Zymomonas mobilis Extracellular ligand-binding receptor (ZMO1760)

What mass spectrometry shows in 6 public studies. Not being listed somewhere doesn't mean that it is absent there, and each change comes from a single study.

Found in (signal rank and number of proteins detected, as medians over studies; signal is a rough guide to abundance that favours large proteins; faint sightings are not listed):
* cultured cells; rank 600 of 1500 (6 studies, 340 to 690)

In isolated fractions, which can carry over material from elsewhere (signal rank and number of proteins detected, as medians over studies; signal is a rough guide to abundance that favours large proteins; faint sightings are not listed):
* cultured cells, culture medium; rank 240 of 1200 (1 study)

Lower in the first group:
* cellobiose-adapted growth vs glucose growth [extracellular fraction (culture supernatant) of Zymomonas mobilis ZM4 expressing Caulobacter crescentus glycosyl hydrolase GH3]: 2.1x (n=3)